Title: Polr1E, LD14127p, Drosophila melanogaster

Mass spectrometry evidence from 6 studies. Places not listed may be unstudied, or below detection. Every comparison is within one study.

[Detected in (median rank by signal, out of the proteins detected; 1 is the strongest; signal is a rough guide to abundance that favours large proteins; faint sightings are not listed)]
S2R+ cells — no. 2500 of 4200 (1 study)
prepupa — no. 4100 of 6900 (1 study)
testis — no. 3900 of 5700 (1 study)

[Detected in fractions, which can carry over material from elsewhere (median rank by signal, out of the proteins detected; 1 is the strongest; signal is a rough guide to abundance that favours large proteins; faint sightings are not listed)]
embryo, nucleus — no. 800 of 3600 (1 study)
Kc167 cells, nucleus — no. 950 of 3600 (1 study)

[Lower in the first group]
Fl(2)d knockdown vs lacZ control knockdown — Drosophila S2R+ cells — 1.5-fold (n=4)

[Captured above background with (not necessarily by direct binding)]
double-stranded ISD vs single-stranded ISD DNA — nucleic acid affinity pull-downs from lysates of Drosophila melanogaster S2 cells — 5.2-fold (n=3)